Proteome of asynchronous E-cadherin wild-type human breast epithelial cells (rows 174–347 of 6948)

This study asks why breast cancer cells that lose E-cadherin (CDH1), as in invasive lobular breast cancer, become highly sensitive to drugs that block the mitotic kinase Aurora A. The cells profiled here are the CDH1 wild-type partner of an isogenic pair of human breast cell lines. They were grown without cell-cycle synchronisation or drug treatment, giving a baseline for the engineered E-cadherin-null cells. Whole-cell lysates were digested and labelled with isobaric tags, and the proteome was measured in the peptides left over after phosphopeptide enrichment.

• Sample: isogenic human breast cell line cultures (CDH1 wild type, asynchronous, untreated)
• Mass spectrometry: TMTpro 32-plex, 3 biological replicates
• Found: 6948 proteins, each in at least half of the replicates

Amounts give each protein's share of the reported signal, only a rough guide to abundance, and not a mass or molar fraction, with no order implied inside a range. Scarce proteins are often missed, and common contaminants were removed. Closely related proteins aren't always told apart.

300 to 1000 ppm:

| gene name | protein name |
| --- | --- |
| AARS1 | Alanine--tRNA ligase, cytoplasmic |
| ABCE1 | ATP-binding cassette sub-family E member 1 |
| ACAT1 | Acetyl-CoA acetyltransferase, mitochondrial |
| ACBD3 | Golgi resident protein GCP60 |
| ACIN1 | Apoptotic chromatin condensation inducer in the nucleus |
| ACSL3 | Fatty acid CoA ligase Acsl3 |
| AHNAK | Neuroblast differentiation-associated protein AHNAK |
| AKAP9 | A-kinase anchor protein 9 |
| ALDH18A1 | Delta-1-pyrroline-5-carboxylate synthase |
| ANPEP | Aminopeptidase N |
| API5 | Apoptosis inhibitor 5 |
| ARCN1 | Coatomer subunit delta |
| ARF1 | ADP-ribosylation factor 1 |
| ARID1A | AT-rich interactive domain-containing protein 1A |
| C1QBP | Complement component 1 Q subcomponent-binding protein, mitochondrial |
| CAD | Multifunctional protein CAD |
| CALD1 | Caldesmon |
| CAPN2 | Calpain-2 catalytic subunit |
| CARS1 | Cysteine--tRNA ligase, cytoplasmic |
| CAV1 | Caveolin-1 |
| CLIC4 | Chloride intracellular channel protein 4 |
| CLTC | Clathrin heavy chain 1 |
| CNDP2 | Cytosolic non-specific dipeptidase |
| COPA | Coatomer subunit alpha |
| COPB1 | Coatomer subunit beta |
| CTNND1 | Catenin delta-1 |
| DARS1 | Aspartate--tRNA ligase, cytoplasmic |
| DDX17 | Probable ATP-dependent RNA helicase DDX17 |
| DDX46 | Probable ATP-dependent RNA helicase DDX46 |
| DIS3 | Exosome complex exonuclease RRP44 |
| DNAJA1 | DnaJ homolog subfamily A member 1 |
| DNAJA2 | DnaJ homolog subfamily A member 2 |
| DNM1L | Dynamin-1-like protein |
| DSP | Desmoplakin |
| EEF1B2 | Elongation factor 1-beta |
| EEF2 | Elongation factor 2 |
| EIF2S2 | Eukaryotic translation initiation factor 2 subunit 2 |
| EIF2S3 | Eukaryotic translation initiation factor 2 subunit 3 |
| EIF3A | Eukaryotic translation initiation factor 3 subunit A |
| EIF3H | Eukaryotic translation initiation factor 3 subunit H |
| ELAC2 | Zinc phosphodiesterase ELAC protein 2 |
| EPRS1 | Bifunctional glutamate/proline--tRNA ligase |
| ERC1 | ELKS/Rab6-interacting/CAST family member 1 |
| ESYT1 | Extended synaptotagmin-1 |
| FAM83H | Protein FAM83H |
| FKBP4 | Peptidyl-prolyl cis-trans isomerase FKBP4 |
| FKBP5 | Peptidyl-prolyl cis-trans isomerase FKBP5 |
| GEMIN5 | Gem-associated protein 5 |
| GLRX3 | Glutaredoxin-3 |
| GLUD1 | Glutamate dehydrogenase 1, mitochondrial |
| GPI | Glucose-6-phosphate isomerase |
| GTF2I | General transcription factor II-I |
| H4C1 | Histone H4 |
| HADHA | Trifunctional enzyme subunit alpha, mitochondrial |
| HARS1 | Histidine--tRNA ligase, cytoplasmic |
| HCFC1 | Host cell factor 1 |
| HDGF | Hepatoma-derived growth factor |
| HERC4 | Probable E3 ubiquitin-protein ligase HERC4 |
| HMGCS1 | Hydroxymethylglutaryl-CoA synthase, cytoplasmic |
| HNRNPF | Heterogeneous nuclear ribonucleoprotein F |
| HNRNPK | Heterogeneous nuclear ribonucleoprotein K |
| HNRNPL | Heterogeneous nuclear ribonucleoprotein L |
| HNRNPR | Heterogeneous nuclear ribonucleoprotein R |
| HSD17B10 | 3-hydroxyacyl-CoA dehydrogenase type-2 |
| HSPE1 | 10 kDa heat shock protein, mitochondrial |
| HSPH1 | Heat shock protein 105 kDa |
| IDE | Insulin-degrading enzyme |
| IMMT | MICOS complex subunit MIC60 |
| IMPDH2 | Inosine-5'-monophosphate dehydrogenase 2 |
| IPO7 | Importin-7 |
| IQGAP1 | Ras GTPase-activating-like protein IQGAP1 |
| ITGA6 | Integrin alpha-6 |
| KRT18 | Keratin, type I cytoskeletal 18 |
| LETM1 | Mitochondrial proton/calcium exchanger protein |
| LIMA1 | LIM domain and actin-binding protein 1 |
| LONP1 | Lon protease homolog, mitochondrial |
| LRRC59 | Leucine-rich repeat-containing protein 59 |
| LYAR | Cell growth-regulating nucleolar protein |
| MARS1 | Methionine--tRNA ligase, cytoplasmic |
| MCM3 | DNA replication licensing factor MCM3 |
| MCM4 | DNA replication licensing factor MCM4 |
| MCM7 | DNA replication licensing factor MCM7 |
| MDN1 | Midasin |
| METAP2 | Methionine aminopeptidase 2 |
| MPRIP | Myosin phosphatase Rho-interacting protein |
| MSH6 | DNA mismatch repair protein Msh6 |
| MYO1C | Unconventional myosin-Ic |
| NAA15 | N-alpha-acetyltransferase 15, NatA auxiliary subunit |
| NACA | Nascent polypeptide-associated complex subunit alpha, muscle-specific form |
| NAP1L1 | Nucleosome assembly protein 1-like 1 |
| NDUFS1 | NADH-ubiquinone oxidoreductase 75 kDa subunit, mitochondrial |
| NOP2 | 28S rRNA (cytosine(4447)-C(5))-methyltransferase |
| NSFL1C | NSFL1 cofactor p47 |
| NSUN2 | RNA cytosine C(5)-methyltransferase NSUN2 |
| NUFIP2 | FMR1-interacting protein NUFIP2 |
| NUP98 | Nuclear pore complex protein Nup98-Nup96 |
| OGDH | 2-oxoglutarate dehydrogenase complex component E1 |
| PABPC1 | Polyadenylate-binding protein 1 |
| PARP1 | Poly [ADP-ribose] polymerase 1 |
| PDCD11 | Protein RRP5 homolog |
| PDIA3 | Protein disulfide-isomerase A3 |
| PDIA6 | Protein disulfide-isomerase A6 |
| PDS5A | Sister chromatid cohesion protein PDS5 homolog A |
| PGM1 | Phosphoglucomutase-1 |
| PLOD2 | Procollagen-lysine,2-oxoglutarate 5-dioxygenase 2 |
| PLS3 | Plastin-3 |
| POLR2A | DNA-directed RNA polymerase II subunit RPB1 |
| PPIA | Peptidyl-prolyl cis-trans isomerase A |
| PPM1G | Protein phosphatase 1G |
| PRDX1 | Peroxiredoxin-1 |
| PRDX3 | Thioredoxin-dependent peroxide reductase, mitochondrial |
| PSMA1 | Proteasome subunit alpha type-1 |
| PSMA5 | Proteasome subunit alpha type-5 |
| PSMD1 | 26S proteasome non-ATPase regulatory subunit 1 |
| PSMD3 | 26S proteasome non-ATPase regulatory subunit 3 |
| PSME1 | Proteasome activator complex subunit 1 |
| PYGB | Glycogen phosphorylase, brain form |
| RAB3GAP2 | Rab3 GTPase-activating protein non-catalytic subunit |
| RAB7A | Ras-related protein Rab-7a |
| RACK1 | Small ribosomal subunit protein RACK1 |
| RANGAP1 | Ran GTPase-activating protein 1 |
| RARS1 | Arginine--tRNA ligase, cytoplasmic |
| RIF1 | Telomere-associated protein RIF1 |
| RNF213 | E3 ubiquitin-protein ligase RNF213 |
| RPL7 | Large ribosomal subunit protein uL30 |
| RPL8 | Large ribosomal subunit protein uL2 |
| RPN1 | Dolichyl-diphosphooligosaccharide--protein glycosyltransferase subunit 1 |
| RPS12 | Small ribosomal subunit protein eS12 |
| RPS17 | Small ribosomal subunit protein eS17 |
| RPS4X | Small ribosomal subunit protein eS4, X isoform |
| RRM1 | Ribonucleoside-diphosphate reductase large subunit |
| RRP12 | RRP12-like protein |
| RSL1D1 | Ribosomal L1 domain-containing protein 1 |
| RTCB | RNA-splicing ligase RtcB homolog |
| RTN4 | Reticulon-4 |
| SCFD1 | Sec1 family domain-containing protein 1 |
| SEPTIN7 | Septin-7 |
| SET | Protein SET |
| SF3A1 | Splicing factor 3A subunit 1 |
| SF3B1 | Splicing factor 3B subunit 1 |
| SFN | 14-3-3 protein sigma |
| SLC25A5 | ADP/ATP translocase 2 |
| SMARCA5 | SWI/SNF-related matrix-associated actin-dependent regulator of chromatin subfamily A member 5 |
| SON | Protein SON |
| SPAG9 | C-Jun-amino-terminal kinase-interacting protein 4 |
| SPTAN1 | Spectrin alpha chain, non-erythrocytic 1 |
| SPTBN1 | Spectrin beta chain, non-erythrocytic 1 |
| SRP72 | Signal recognition particle subunit SRP72 |
| STAU1 | Double-stranded RNA-binding protein Staufen homolog 1 |
| STIP1 | Stress-induced-phosphoprotein 1 |
| SUCLG2 | Succinate--CoA ligase [GDP-forming] subunit beta, mitochondrial |
| SYAP1 | Synapse-associated protein 1 |
| TAGLN2 | Transgelin-2 |
| TCP1 | T-complex protein 1 subunit alpha |
| TFRC | Transferrin receptor protein 1 |
| TLN1 | Talin-1 |
| TMOD3 | Tropomodulin-3 |
| TOP1 | DNA topoisomerase 1 |
| TPT1 | Translationally-controlled tumor protein |
| TRIM28 | Transcription intermediary factor 1-beta |
| TRIM29 | Tripartite motif-containing protein 29 |
| TRMT10C | tRNA methyltransferase 10 homolog C |
| U2AF2 | Splicing factor U2AF 65 kDa subunit |
| UBA1 | Ubiquitin-like modifier-activating enzyme 1 |
| UBA6 | Ubiquitin-like modifier-activating enzyme 6 |
| UGP2 | UTP--glucose-1-phosphate uridylyltransferase |
| UPF1 | Regulator of nonsense transcripts 1 |
| USP14 | Ubiquitin carboxyl-terminal hydrolase 14 |
| UTP14A | U3 small nucleolar RNA-associated protein 14 homolog A |
| VARS1 | Valine--tRNA ligase |
| WDHD1 | WD repeat and HMG-box DNA-binding protein 1 |
| XRCC5 | X-ray repair cross-complementing protein 5 |
| XRN2 | 5'-3' exoribonuclease 2 |
| ZW10 | Centromere/kinetochore protein zw10 homolog |